== PP_2739 Putative Sensory box protein, Pseudomonas putida [Q88JB0] ==

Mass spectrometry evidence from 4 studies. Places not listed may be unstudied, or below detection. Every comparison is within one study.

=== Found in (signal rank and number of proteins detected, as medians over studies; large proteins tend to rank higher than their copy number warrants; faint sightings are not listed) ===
  cultured cells — no. 1800 of 2600 (3 studies, 1000 to 2200)

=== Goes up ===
  Pseudomonas putida KT2440 engineered strain 2595 | 24 h vs 8 h in deepwell plates | 3.1-fold (n=3)
  Pseudomonas putida KT2440 engineered strain 2595 | 48 h vs 8 h in deepwell plates | 2.9-fold (n=3)

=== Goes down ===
  Pseudomonas putida KT2440 cells | 0.5 uM PQQ vs DMSO, start-phase culture | 2.1-fold (n=4)